# Proteome of mock-infected human HFFF2 foreskin fibroblasts at 72 hours (1 to 371 of 6686)

HFFF2 is a fibroblast line derived from human fetal foreskin and is widely used to grow human cytomegalovirus (HCMV). Here the confluent cells were mock-infected and harvested 72 hours later as the uninfected reference for infections with wild-type and RNA1.2-deficient HCMV. Proteins from whole-cell lysates were measured by tandem-mass-tag labelling with MS3 quantification.

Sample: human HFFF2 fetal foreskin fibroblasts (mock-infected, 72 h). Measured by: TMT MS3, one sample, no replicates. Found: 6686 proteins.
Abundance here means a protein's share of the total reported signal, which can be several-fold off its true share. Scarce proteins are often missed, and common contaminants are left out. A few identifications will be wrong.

Neuroblast differentiation-associated protein AHNAK (AHNAK) [Q09666]: 18000 ppm; Myosin-9 (MYH9) [P35579]: 11000 ppm; Filamin-A (FLNA) [P21333]: 9900 ppm; Actin, cytoplasmic 1 (ACTB) [P60709]: 9700 ppm; Plectin (PLEC) [Q15149]: 9500 ppm; Fibronectin (FN1) [P02751]: 7900 ppm; Vinculin (VCL) [P18206]: 6600 ppm; Transgelin (TAGLN) [Q01995]: 5400 ppm; Vimentin (VIM) [P08670]: 5200 ppm; Talin-1 (TLN1) [Q9Y490]: 4700 ppm; Filamin-C (FLNC) [Q14315]: 4700 ppm; Collagen alpha-3(VI) chain (COL6A3) [P12111]: 4500 ppm; Cytoplasmic dynein 1 heavy chain 1 (DYNC1H1) [Q14204]: 4100 ppm; Annexin A2 (ANXA2) [P07355]: 3800 ppm; Prelamin-A/C (LMNA) [P02545]: 3500 ppm; Collagen alpha-1(I) chain (COL1A1) [P02452]: 3400 ppm; Alpha-actinin-4 (ACTN4) [O43707]: 3400 ppm; Glyceraldehyde-3-phosphate dehydrogenase (GAPDH) [P04406]: 3300 ppm; Elongation factor 1-alpha 1 (EEF1A1) [P68104]: 3200 ppm; Filamin-B (FLNB) [O75369]: 3200 ppm; Tropomyosin beta chain (TPM2) [P07951]: 3000 ppm; Caldesmon (CALD1) [Q05682]: 2900 ppm; Thrombospondin-1 (THBS1) [P07996]: 2700 ppm; Annexin A6 (ANXA6) [P08133]: 2700 ppm; Collagen alpha-2(I) chain (COL1A2) [P08123]: 2700 ppm; Tubulin beta-4A chain (TUBB4A) [P04350]: 2500 ppm.
Pyruvate kinase PKM (PKM) [P14618]: 2500 ppm; Collagen alpha-1(XII) chain (COL12A1) [Q99715]: 2500 ppm; Elongation factor 2 (EEF2) [P13639]: 2500 ppm; DNA-dependent protein kinase catalytic subunit (PRKDC) [P78527]: 2400 ppm; Spectrin alpha chain, non-erythrocytic 1 (SPTAN1) [Q13813]: 2200 ppm; Serpin H1 (SERPINH1) [P50454]: 2200 ppm; Ras GTPase-activating-like protein IQGAP1 (IQGAP1) [P46940]: 2100 ppm; Microtubule-associated protein 1B (MAP1B) [P46821]: 2100 ppm; Myoferlin (MYOF) [Q9NZM1]: 2100 ppm; Ribosome-binding protein 1 (RRBP1) [Q9P2E9]: 2100 ppm; Endoplasmic reticulum chaperone BiP (HSPA5) [P11021]: 2000 ppm; Prolow-density lipoprotein receptor-related protein 1 (LRP1) [Q07954]: 1900 ppm; Nestin (NES) [P48681]: 1900 ppm; Myosin-10 (MYH10) [P35580]: 1900 ppm; Microtubule-actin cross-linking factor 1, isoforms 1/2/3/4/5 (MACF1) [Q9UPN3]: 1900 ppm; Myosin light chain kinase, smooth muscle (MYLK) [Q15746]: 1800 ppm; Protein disulfide-isomerase (P4HB) [P07237]: 1800 ppm; Matrix-remodeling-associated protein 5 (MXRA5) [Q9NR99]: 1700 ppm; Calreticulin (CALR) [P27797]: 1700 ppm; Vigilin (HDLBP) [Q00341]: 1700 ppm; Endoplasmin (HSP90B1) [P14625]: 1700 ppm; Moesin (MSN) [P26038]: 1700 ppm; Spectrin beta chain, non-erythrocytic 1 (SPTBN1) [Q01082]: 1700 ppm; Microtubule-associated protein 1A (MAP1A) [P78559]: 1700 ppm; LIM domain only protein 7 (LMO7) [Q8WWI1]: 1600 ppm; Heat shock protein HSP 90-alpha (HSP90AA1) [P07900]: 1600 ppm.
Basement membrane-specific heparan sulfate proteoglycan core protein (HSPG2) [P98160]: 1600 ppm; Alpha-enolase (ENO1) [P06733]: 1500 ppm; Phosphoglycerate kinase 1 (PGK1) [P00558]: 1500 ppm; Cytoskeleton-associated protein 4 (CKAP4) [Q07065]: 1500 ppm; Annexin A5 (ANXA5) [P08758]: 1500 ppm; Profilin-1 (PFN1) [P07737]: 1500 ppm; Tubulin alpha-1B chain (TUBA1B) [P68363]: 1400 ppm; ATP-citrate synthase (ACLY) [P53396]: 1400 ppm; Alpha-actinin-1 (ACTN1) [P12814]: 1400 ppm; Transitional endoplasmic reticulum ATPase (VCP) [P55072]: 1400 ppm; Galectin-1 (LGALS1) [P09382]: 1400 ppm; Heat shock cognate 71 kDa protein (HSPA8) [P11142]: 1400 ppm; Heterogeneous nuclear ribonucleoprotein M (HNRNPM) [P52272]: 1400 ppm; Bifunctional glutamate/proline--tRNA ligase (EPRS1) [P07814]: 1400 ppm; Collagen alpha-1(VI) chain (COL6A1) [P12109]: 1300 ppm; Clathrin heavy chain 1 (CLTC) [Q00610]: 1300 ppm; Stalled ribosome sensor GCN1 (GCN1) [Q92616]: 1300 ppm; Annexin A1 (ANXA1) [P04083]: 1300 ppm; Caveolae-associated protein 1 (CAVIN1) [Q6NZI2]: 1300 ppm; Eukaryotic translation initiation factor 3 subunit A (EIF3A) [Q14152]: 1300 ppm; Ezrin (EZR) [P15311]: 1300 ppm; Adenylyl cyclase-associated protein 1 (CAP1) [Q01518]: 1300 ppm; Transketolase (TKT) [P29401]: 1300 ppm; Early endosome antigen 1 (EEA1) [Q15075]: 1300 ppm; Dystonin (DST) [Q03001]: 1300 ppm; Histone H2B type 1-K (H2BC12) [O60814]: 1200 ppm.
Four and a half LIM domains protein 1 (FHL1) [Q13642]: 1200 ppm; Utrophin (UTRN) [P46939]: 1200 ppm; Tenascin (TNC) [P24821]: 1200 ppm; Calnexin (CANX) [P27824]: 1200 ppm; Integrin beta-1 (ITGB1) [P05556]: 1200 ppm; Cofilin-1 (CFL1) [P23528]: 1200 ppm; Calponin-2 (CNN2) [Q99439]: 1200 ppm; Coatomer subunit alpha (COPA) [P53621]: 1200 ppm; Transgelin-2 (TAGLN2) [P37802]: 1200 ppm; Gelsolin (GSN) [P06396]: 1200 ppm; Fructose-bisphosphate aldolase A (ALDOA) [P04075]: 1200 ppm; Septin-9 (SEPTIN9) [Q9UHD8]: 1100 ppm; Fatty acid synthase (FASN) [P49327]: 1100 ppm; Tropomyosin alpha-3 chain (TPM3) [P06753]: 1100 ppm; Heat shock 70 kDa protein 4 (HSPA4) [P34932]: 1100 ppm; Zyxin (ZYX) [Q15942]: 1100 ppm; Plastin-3 (PLS3) [P13797]: 1100 ppm; Peptidyl-prolyl cis-trans isomerase A (PPIA) [P62937]: 1100 ppm; Alanine--tRNA ligase, cytoplasmic (AARS1) [P49588]: 1100 ppm; Ubiquitin-like modifier-activating enzyme 1 (UBA1) [P22314]: 1100 ppm; T-complex protein 1 subunit theta (CCT8) [P50990]: 1100 ppm; Dihydropyrimidinase-related protein 2 (DPYSL2) [Q16555]: 1100 ppm; WD repeat-containing protein 1 (WDR1) [O75083]: 1100 ppm; Microtubule-associated protein 4 (MAP4) [P27816]: 1100 ppm; Glycine--tRNA ligase (GARS1) [P41250]: 1000 ppm; Kinectin (KTN1) [Q86UP2]: 1000 ppm.
Unconventional myosin-Ic (MYO1C) [O00159]: 1000 ppm; Aminopeptidase N (ANPEP) [P15144]: 1000 ppm; Uveal autoantigen with coiled-coil domains and ankyrin repeats (UACA) [Q9BZF9]: 1000 ppm; LIM domain and actin-binding protein 1 (LIMA1) [Q9UHB6]: 1000 ppm; Protein disulfide-isomerase A4 (PDIA4) [P13667]: 1000 ppm; Stress-induced-phosphoprotein 1 (STIP1) [P31948]: 1000 ppm; Tropomyosin alpha-1 chain (TPM1) [P09493]: 1000 ppm; Myosin regulatory light chain 12B (MYL12B) [O14950]: 1000 ppm; ATP synthase F(1) complex subunit alpha, mitochondrial (ATP5F1A) [P25705]: 1000 ppm; Golgin subfamily B member 1 (GOLGB1) [Q14789]: 1000 ppm; Protein disulfide-isomerase A3 (PDIA3) [P30101]: 980 ppm; Histone H4 (H4C1) [P62805]: 980 ppm; Plasma membrane calcium-transporting ATPase 1 (ATP2B1) [P20020]: 970 ppm; Inactive tyrosine-protein kinase 7 (PTK7) [Q13308]: 970 ppm; Tyrosine--tRNA ligase, cytoplasmic (YARS1) [P54577]: 970 ppm; Cullin-associated NEDD8-dissociated protein 1 (CAND1) [Q86VP6]: 960 ppm; Catenin alpha-1 (CTNNA1) [P35221]: 960 ppm; Plasma membrane calcium-transporting ATPase 4 (ATP2B4) [P23634]: 950 ppm; EH domain-containing protein 2 (EHD2) [Q9NZN4]: 940 ppm; Peptidyl-prolyl cis-trans isomerase FKBP10 (FKBP10) [Q96AY3]: 940 ppm; A-kinase anchor protein 12 (AKAP12) [Q02952]: 940 ppm; E3 ubiquitin-protein ligase UBR4 (UBR4) [Q5T4S7]: 940 ppm; T-complex protein 1 subunit epsilon (CCT5) [P48643]: 930 ppm; Protein-glutamine gamma-glutamyltransferase 2 (TGM2) [P21980]: 920 ppm; Nucleolin (NCL) [P19338]: 920 ppm; Major vault protein (MVP) [Q14764]: 920 ppm.
Coronin-1C (CORO1C) [Q9ULV4]: 910 ppm; Prolyl 4-hydroxylase subunit alpha-1 (P4HA1) [P13674]: 910 ppm; Neprilysin (MME) [P08473]: 910 ppm; Nexilin (NEXN) [Q0ZGT2]: 900 ppm; Small ribosomal subunit protein uS3 (RPS3) [P23396]: 890 ppm; Leiomodin-1 (LMOD1) [P29536]: 890 ppm; Golgi apparatus protein 1 (GLG1) [Q92896]: 890 ppm; PDZ and LIM domain protein 7 (PDLIM7) [Q9NR12]: 880 ppm; Neutral alpha-glucosidase AB (GANAB) [Q14697]: 870 ppm; 60 kDa heat shock protein, mitochondrial (HSPD1) [P10809]: 870 ppm; Nuclear mitotic apparatus protein 1 (NUMA1) [Q14980]: 870 ppm; Rab GDP dissociation inhibitor beta (GDI2) [P50395]: 850 ppm; 14-3-3 protein theta (YWHAQ) [P27348]: 850 ppm; Calpastatin (CAST) [P20810]: 840 ppm; Staphylococcal nuclease domain-containing protein 1 (SND1) [Q7KZF4]: 840 ppm; Large ribosomal subunit protein uL18 (RPL5) [P46777]: 840 ppm; Tubulin alpha chain-like 3 (TUBAL3) [A6NHL2]: 830 ppm; Dolichyl-diphosphooligosaccharide--protein glycosyltransferase subunit 1 (RPN1) [P04843]: 830 ppm; LIM and SH3 domain protein 1 (LASP1) [Q14847]: 830 ppm; Fascin (FSCN1) [Q16658]: 830 ppm; Actin, aortic smooth muscle (ACTA2) [P62736]: 830 ppm; Golgin subfamily A member 4 (GOLGA4) [Q13439]: 820 ppm; Large ribosomal subunit protein uL3 (RPL3) [P39023]: 820 ppm; Large ribosomal subunit protein uL4 (RPL4) [P36578]: 820 ppm; Aspartyl/asparaginyl beta-hydroxylase (ASPH) [Q12797]: 810 ppm; Drebrin (DBN1) [Q16643]: 810 ppm.
L-lactate dehydrogenase A chain (LDHA) [P00338]: 800 ppm; Non-POU domain-containing octamer-binding protein (NONO) [Q15233]: 800 ppm; Kinesin-1 heavy chain (KIF5B) [P33176]: 790 ppm; Scaffold protein ILK (ILK) [Q13418]: 790 ppm; Destrin (DSTN) [P60981]: 790 ppm; Peptidyl-prolyl cis-trans isomerase B (PPIB) [P23284]: 790 ppm; Trifunctional enzyme subunit alpha, mitochondrial (HADHA) [P40939]: 790 ppm; Triosephosphate isomerase (TPI1) [P60174]: 780 ppm; Protein phosphatase 1 regulatory subunit 12A (PPP1R12A) [O14974]: 780 ppm; Calponin-1 (CNN1) [P51911]: 770 ppm; Splicing factor, proline- and glutamine-rich (SFPQ) [P23246]: 770 ppm; Glucose-6-phosphate 1-dehydrogenase (G6PD) [P11413]: 770 ppm; Peroxiredoxin-6 (PRDX6) [P30041]: 770 ppm; Programmed cell death 6-interacting protein (PDCD6IP) [Q8WUM4]: 760 ppm; Fibrillin-1 (FBN1) [P35555]: 760 ppm; Phosphoserine aminotransferase (PSAT1) [Q9Y617]: 750 ppm; Stress-70 protein, mitochondrial (HSPA9) [P38646]: 750 ppm; Collagen alpha-1(III) chain (COL3A1) [P02461]: 750 ppm; Nucleoprotein TPR (TPR) [P12270]: 750 ppm; UDP-glucose 6-dehydrogenase (UGDH) [O60701]: 750 ppm; Heterogeneous nuclear ribonucleoprotein K (HNRNPK) [P61978]: 740 ppm; Malate dehydrogenase, mitochondrial (MDH2) [P40926]: 740 ppm; Sodium/potassium-transporting ATPase subunit alpha-1 (ATP1A1) [P05023]: 740 ppm; Small ribosomal subunit protein uS5 (RPS2) [P15880]: 730 ppm; Myosin light polypeptide 6 (MYL6) [P60660]: 730 ppm; Peroxiredoxin-1 (PRDX1) [Q06830]: 730 ppm.
Coatomer subunit beta' (COPB2) [P35606]: 730 ppm; Fibulin-1 (FBLN1) [P23142]: 730 ppm; Cathepsin B (CTSB) [P07858]: 730 ppm; NAD(P) transhydrogenase, mitochondrial (NNT) [Q13423]: 730 ppm; Eukaryotic initiation factor 4A-I (EIF4A1) [P60842]: 730 ppm; Ubiquitin-ribosomal protein eS31 fusion protein (RPS27A) [P62979]: 720 ppm; T-complex protein 1 subunit beta (CCT2) [P78371]: 720 ppm; Eukaryotic translation initiation factor 4 gamma 1 (EIF4G1) [Q04637]: 720 ppm; Septin-2 (SEPTIN2) [Q15019]: 710 ppm; Tubulin beta chain (TUBB) [P07437]: 710 ppm; Hypoxia up-regulated protein 1 (HYOU1) [Q9Y4L1]: 710 ppm; Sarcoplasmic/endoplasmic reticulum calcium ATPase 2 (ATP2A2) [P16615]: 710 ppm; AP-3 complex subunit beta-1 (AP3B1) [O00203]: 710 ppm; 14-3-3 protein epsilon (YWHAE) [P62258]: 700 ppm; Interleukin enhancer-binding factor 3 (ILF3) [Q12906]: 700 ppm; Glycogen phosphorylase, brain form (PYGB) [P11216]: 700 ppm; X-ray repair cross-complementing protein 6 (XRCC6) [P12956]: 700 ppm; Glucosidase 2 subunit beta (PRKCSH) [P14314]: 700 ppm; Laminin subunit gamma-1 (LAMC1) [P11047]: 700 ppm; X-ray repair cross-complementing protein 5 (XRCC5) [P13010]: 700 ppm; Importin-5 (IPO5) [O00410]: 700 ppm; Coatomer subunit delta (ARCN1) [P48444]: 690 ppm; Heterogeneous nuclear ribonucleoproteins A2/B1 (HNRNPA2B1) [P22626]: 690 ppm; Alcohol dehydrogenase class-3 (ADH5) [P11766]: 690 ppm; 26S proteasome non-ATPase regulatory subunit 1 (PSMD1) [Q99460]: 690 ppm; U5 small nuclear ribonucleoprotein 200 kDa helicase (SNRNP200) [O75643]: 690 ppm.
182 kDa tankyrase-1-binding protein (TNKS1BP1) [Q9C0C2]: 680 ppm; C-1-tetrahydrofolate synthase, cytoplasmic (MTHFD1) [P11586]: 680 ppm; L-lactate dehydrogenase B chain (LDHB) [P07195]: 680 ppm; Protein AHNAK2 (AHNAK2) [Q8IVF2]: 680 ppm; Prolyl 4-hydroxylase subunit alpha-2 (P4HA2) [O15460]: 680 ppm; Rab GDP dissociation inhibitor alpha (GDI1) [P31150]: 680 ppm; Caveolin-1 (CAV1) [Q03135]: 680 ppm; Threonine--tRNA ligase 1, cytoplasmic (TARS1) [P26639]: 670 ppm; Pre-mRNA-processing-splicing factor 8 (PRPF8) [Q6P2Q9]: 670 ppm; Mitochondrial 10-formyltetrahydrofolate dehydrogenase (ALDH1L2) [Q3SY69]: 670 ppm; Integrin alpha-V (ITGAV) [P06756]: 660 ppm; Chondroitin sulfate proteoglycan 4 (CSPG4) [Q6UVK1]: 660 ppm; Myristoylated alanine-rich C-kinase substrate (MARCKS) [P29966]: 660 ppm; Glucose-6-phosphate isomerase (GPI) [P06744]: 660 ppm; Protein transport protein Sec31A (SEC31A) [O94979]: 660 ppm; Coatomer subunit beta (COPB1) [P53618]: 660 ppm; Rho guanine nucleotide exchange factor 2 (ARHGEF2) [Q92974]: 650 ppm; Fermitin family homolog 2 (FERMT2) [Q96AC1]: 650 ppm; E3 SUMO-protein ligase RanBP2 (RANBP2) [P49792]: 650 ppm; Lamin-B2 (LMNB2) [Q03252]: 650 ppm; Nesprin-1 (SYNE1) [Q8NF91]: 640 ppm; Cartilage-associated protein (CRTAP) [O75718]: 640 ppm; Heterogeneous nuclear ribonucleoprotein A1 (HNRNPA1) [P09651]: 640 ppm; Leucine-rich PPR motif-containing protein, mitochondrial (LRPPRC) [P42704]: 640 ppm; Peptidyl-prolyl cis-trans isomerase FKBP9 (FKBP9) [O95302]: 640 ppm; Golgin subfamily A member 3 (GOLGA3) [Q08378]: 630 ppm.
Calumenin (CALU) [O43852]: 630 ppm; Protein S100-A6 (S100A6) [P06703]: 630 ppm; Dihydropyrimidinase-related protein 3 (DPYSL3) [Q14195]: 630 ppm; Isoleucine--tRNA ligase, cytoplasmic (IARS1) [P41252]: 630 ppm; RNA-splicing ligase RtcB homolog (RTCB) [Q9Y3I0]: 630 ppm; Heat shock protein HSP 90-beta (HSP90AB1) [P08238]: 620 ppm; Lamin-B1 (LMNB1) [P20700]: 620 ppm; UTP--glucose-1-phosphate uridylyltransferase (UGP2) [Q16851]: 620 ppm; Heat shock protein beta-1 (HSPB1) [P04792]: 620 ppm; DNA damage-binding protein 1 (DDB1) [Q16531]: 620 ppm; Collagen alpha-2(VI) chain (COL6A2) [P12110]: 620 ppm; Septin-7 (SEPTIN7) [Q16181]: 610 ppm; E3 ubiquitin-protein ligase HUWE1 (HUWE1) [Q7Z6Z7]: 610 ppm; 26S proteasome non-ATPase regulatory subunit 2 (PSMD2) [Q13200]: 610 ppm; Parkinson disease protein 7 (PARK7) [Q99497]: 610 ppm; Heterogeneous nuclear ribonucleoprotein U (HNRNPU) [Q00839]: 600 ppm; Aspartate--tRNA ligase, cytoplasmic (DARS1) [P14868]: 600 ppm; Band 4.1-like protein 2 (EPB41L2) [O43491]: 600 ppm; Vesicle-fusing ATPase (NSF) [P46459]: 600 ppm; Rho-associated protein kinase 2 (ROCK2) [O75116]: 600 ppm; PDZ and LIM domain protein 5 (PDLIM5) [Q96HC4]: 600 ppm; Brain acid soluble protein 1 (BASP1) [P80723]: 600 ppm; Glutamate dehydrogenase 1, mitochondrial (GLUD1) [P00367]: 600 ppm; T-complex protein 1 subunit gamma (CCT3) [P49368]: 600 ppm; EH domain-containing protein 4 (EHD4) [Q9H223]: 600 ppm; Kinesin light chain 1 (KLC1) [Q07866]: 600 ppm.
Ubiquitin-like modifier-activating enzyme 6 (UBA6) [A0AVT1]: 590 ppm; eIF5-mimic protein 2 (BZW1) [Q7L1Q6]: 590 ppm; TP53-binding protein 1 (TP53BP1) [Q12888]: 590 ppm; Caveolae-associated protein 3 (CAVIN3) [Q969G5]: 590 ppm; Collagen alpha-1(V) chain (COL5A1) [P20908]: 590 ppm; Puromycin-sensitive aminopeptidase (NPEPPS) [P55786]: 590 ppm; ATP-dependent RNA helicase DDX3X (DDX3X) [O00571]: 590 ppm; Septin-6 (SEPTIN6) [Q14141]: 590 ppm; Four and a half LIM domains protein 2 (FHL2) [Q14192]: 590 ppm; Leucine--tRNA ligase, cytoplasmic (LARS1) [Q9P2J5]: 590 ppm; LisH domain-containing protein ARMC9 (ARMC9) [Q7Z3E5]: 580 ppm; Elongation factor 1-gamma (EEF1G) [P26641]: 580 ppm; Small ribosomal subunit protein eS1 (RPS3A) [P61247]: 580 ppm; Poly(rC)-binding protein 1 (PCBP1) [Q15365]: 580 ppm; Large ribosomal subunit protein eL8 (RPL7A) [P62424]: 580 ppm; Cytoskeleton-associated protein 5 (CKAP5) [Q14008]: 580 ppm; Ubiquitin carboxyl-terminal hydrolase isozyme L1 (UCHL1) [P09936]: 580 ppm; Talin-2 (TLN2) [Q9Y4G6]: 570 ppm; F-actin-capping protein subunit beta (CAPZB) [P47756]: 570 ppm; ATP-dependent RNA helicase A (DHX9) [Q08211]: 570 ppm; Histone H3.1 (H3C1) [P68431]: 560 ppm; Laminin subunit beta-1 (LAMB1) [P07942]: 560 ppm; AP-2 complex subunit beta (AP2B1) [P63010]: 560 ppm; 6-phosphogluconate dehydrogenase, decarboxylating (PGD) [P52209]: 560 ppm; Catenin delta-1 (CTNND1) [O60716]: 560 ppm; Coatomer subunit gamma-1 (COPG1) [Q9Y678]: 560 ppm.
Presequence protease, mitochondrial (PITRM1) [Q5JRX3]: 560 ppm; Coactosin-like protein (COTL1) [Q14019]: 560 ppm; Nucleophosmin (NPM1) [P06748]: 550 ppm; Transaldolase (TALDO1) [P37837]: 550 ppm; Calponin-3 (CNN3) [Q15417]: 550 ppm; 14-3-3 protein zeta/delta (YWHAZ) [P63104]: 550 ppm; Perilipin-3 (PLIN3) [O60664]: 550 ppm; Ankycorbin (RAI14) [Q9P0K7]: 550 ppm; Matrin-3 (MATR3) [P43243]: 550 ppm; Cytoplasmic aconitate hydratase (ACO1) [P21399]: 550 ppm; Nucleoside diphosphate kinase A (NME1) [P15531]: 550 ppm; Protein transport protein Sec24D (SEC24D) [O94855]: 550 ppm; Eukaryotic translation initiation factor 2 subunit 2 (EIF2S2) [P20042]: 550 ppm; Heterogeneous nuclear ribonucleoprotein R (HNRNPR) [O43390]: 550 ppm; Calpain-2 catalytic subunit (CAPN2) [P17655]: 540 ppm; Activating signal cointegrator 1 complex subunit 3 (ASCC3) [Q8N3C0]: 540 ppm; EMILIN-1 (EMILIN1) [Q9Y6C2]: 540 ppm; Glycogen phosphorylase, liver form (PYGL) [P06737]: 540 ppm; Radixin (RDX) [P35241]: 540 ppm; UDP-glucose:glycoprotein glucosyltransferase 1 (UGGT1) [Q9NYU2]: 540 ppm; Small ribosomal subunit protein eS17 (RPS17) [P08708]: 540 ppm; Actin-related protein 3 (ACTR3) [P61158]: 540 ppm; Elongation factor 1-beta (EEF1B2) [P24534]: 530 ppm; Procollagen-lysine,2-oxoglutarate 5-dioxygenase 1 (PLOD1) [Q02809]: 530 ppm; CAP-Gly domain-containing linker protein 1 (CLIP1) [P30622]: 530 ppm; CD44 antigen (CD44) [P16070]: 530 ppm.
Rho GDP-dissociation inhibitor 1 (ARHGDIA) [P52565]: 530 ppm; T-complex protein 1 subunit delta (CCT4) [P50991]: 520 ppm; Unconventional myosin-Ib (MYO1B) [O43795]: 520 ppm; Hexokinase-1 (HK1) [P19367]: 520 ppm; Testin (TES) [Q9UGI8]: 520 ppm; Treacle protein (TCOF1) [Q13428]: 520 ppm; Importin subunit beta-1 (KPNB1) [Q14974]: 520 ppm; Arginine--tRNA ligase, cytoplasmic (RARS1) [P54136]: 520 ppm; Inhibitor of nuclear factor kappa-B kinase-interacting protein (IKBIP) [Q70UQ0]: 520 ppm; Platelet-derived growth factor receptor beta (PDGFRB) [P09619]: 520 ppm; Protein flightless-1 homolog (FLII) [Q13045]: 520 ppm; Malate dehydrogenase, cytoplasmic (MDH1) [P40925]: 520 ppm; Splicing factor 3B subunit 1 (SF3B1) [O75533]: 520 ppm; Trifunctional enzyme subunit beta, mitochondrial (HADHB) [P55084]: 520 ppm; Far upstream element-binding protein 2 (KHSRP) [Q92945]: 520 ppm; EH domain-containing protein 1 (EHD1) [Q9H4M9]: 520 ppm; Eukaryotic translation initiation factor 5B (EIF5B) [O60841]: 510 ppm; Heterogeneous nuclear ribonucleoprotein L (HNRNPL) [P14866]: 510 ppm; Thioredoxin (TXN) [P10599]: 510 ppm; Insulin-like growth factor 2 mRNA-binding protein 3 (IGF2BP3) [O00425]: 510 ppm; ATP-dependent RNA helicase DDX1 (DDX1) [Q92499]: 510 ppm; T-complex protein 1 subunit eta (CCT7) [Q99832]: 510 ppm; Aminopeptidase B (RNPEP) [Q9H4A4]: 510 ppm; Large ribosomal subunit protein eL6 (RPL6) [Q02878]: 510 ppm; NAD(P)H dehydrogenase [quinone] 1 (NQO1) [P15559]: 510 ppm; Fumarate hydratase, mitochondrial (FH) [P07954]: 500 ppm.
Guanine nucleotide-binding protein G(i) subunit alpha-2 (GNAI2) [P04899]: 500 ppm; Isocitrate dehydrogenase [NADP] cytoplasmic (IDH1) [O75874]: 500 ppm; Protocadherin Fat 1 (FAT1) [Q14517]: 500 ppm; 26S proteasome regulatory subunit 6A (PSMC3) [P17980]: 500 ppm; Src substrate cortactin (CTTN) [Q14247]: 500 ppm; Cysteine and glycine-rich protein 1 (CSRP1) [P21291]: 500 ppm; Splicing factor 3B subunit 3 (SF3B3) [Q15393]: 500 ppm; Transcription intermediary factor 1-beta (TRIM28) [Q13263]: 500 ppm; Superkiller complex protein 3 (SKIC3) [Q6PGP7]: 490 ppm; Protein Wnt-5a (WNT5A) [P41221]: 490 ppm; Intermembrane lipid transfer protein VPS13C (VPS13C) [Q709C8]: 490 ppm; Triple functional domain protein (TRIO) [O75962]: 490 ppm; Hsp90 co-chaperone Cdc37 (CDC37) [Q16543]: 490 ppm; Small ribosomal subunit protein eS10 (RPS10) [P46783]: 490 ppm; Valine--tRNA ligase (VARS1) [P26640]: 490 ppm; Cellular retinoic acid-binding protein 2 (CRABP2) [P29373]: 490 ppm; Palladin (PALLD) [Q8WX93]: 490 ppm; Adenosylhomocysteinase (AHCY) [P23526]: 490 ppm; Chloride intracellular channel protein 4 (CLIC4) [Q9Y696]: 490 ppm; Ribonuclease inhibitor (RNH1) [P13489]: 480 ppm; Heterogeneous nuclear ribonucleoprotein U-like protein 2 (HNRNPUL2) [Q1KMD3]: 480 ppm; Non-selective voltage-gated ion channel VDAC1 (VDAC1) [P21796]: 480 ppm; Eukaryotic translation initiation factor 4 gamma 2 (EIF4G2) [P78344]: 480 ppm; 26S proteasome non-ATPase regulatory subunit 3 (PSMD3) [O43242]: 480 ppm; Protein transport protein Sec23A (SEC23A) [Q15436]: 480 ppm; Secreted frizzled-related protein 1 (SFRP1) [Q8N474]: 480 ppm.
Large ribosomal subunit protein uL22 (RPL17) [P18621]: 470 ppm; Proteasome activator complex subunit 1 (PSME1) [Q06323]: 470 ppm; Glutamine--fructose-6-phosphate aminotransferase [isomerizing] 1 (GFPT1) [Q06210]: 470 ppm; Serine/threonine-protein kinase PAK 2 (PAK2) [Q13177]: 470 ppm; Small ribosomal subunit protein uS9 (RPS16) [P62249]: 470 ppm; Acetyl-CoA acetyltransferase, mitochondrial (ACAT1) [P24752]: 470 ppm; MICOS complex subunit MIC60 (IMMT) [Q16891]: 470 ppm.

The most abundant proteins are cytoskeletal and adhesion proteins (AHNAK, non-muscle myosin-9, filamins, actin, plectin, vinculin, talin, vimentin) together with secreted matrix proteins such as fibronectin, thrombospondin-1 and collagens I, VI and XII, as expected for fibroblasts. Transgelin, caldesmon, filamin-C and smooth-muscle myosin light chain kinase also rank high, which points to contractile, myofibroblast-like features in confluent culture.